## Tdrd9 (ATP-dependent RNA helicase TDRD9), Mus musculus

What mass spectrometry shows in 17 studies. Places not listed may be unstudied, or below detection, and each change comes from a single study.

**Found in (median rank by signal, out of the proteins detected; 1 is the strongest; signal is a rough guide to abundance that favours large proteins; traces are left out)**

* round spermatids [rank 1300 of 6100 (2 studies, 770 to 1900)]
* testis [rank 1300 of 5900 (7 studies, 730 to 3500)]
* spermatocytes [rank 1700 of 7000 (1 study)]
* oocytes [rank 1800 of 4800 (2 studies, 1700 to 1800)]
* spermatogonia [rank 2600 of 5900 (2 studies, 2200 to 3000)]
* γδT17 cells [rank 3100 of 6100 (1 study)]
* brain [rank 5000 of 8300 (1 study)]

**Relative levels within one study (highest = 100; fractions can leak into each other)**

* fractions of neural stem cells: nucleus 100, cytosol 67, whole 25

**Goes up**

* early pachytene vs zygotene spermatocytes, in sorted male germ cells from mouse testis: 5.3x (n=3)

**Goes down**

* postnatal day 15 vs day 10, in oocytes isolated from mouse ovaries: 3.4x (n=6)
* zygotene vs leptotene spermatocytes, in sorted male germ cells from mouse testis: 2.2x (n=3)
* NHWD870 (4 mg/kg, 3 weeks) vs untreated, in testis of six-week-old male C57 mice: 1.4x (n=3)

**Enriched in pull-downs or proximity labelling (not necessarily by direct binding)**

* TESMIN-BioID2 transgenic Tesmin knockout vs wild type, both biotin injected, in streptavidin pull-downs from testicular germ cells of mice injected with vehicle or biotin: quantified only in KO-BioID2 biotin (n=2)

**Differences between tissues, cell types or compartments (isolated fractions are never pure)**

* nucleus vs whole cell input, in mouse neural stem cells: 4x higher (n=4)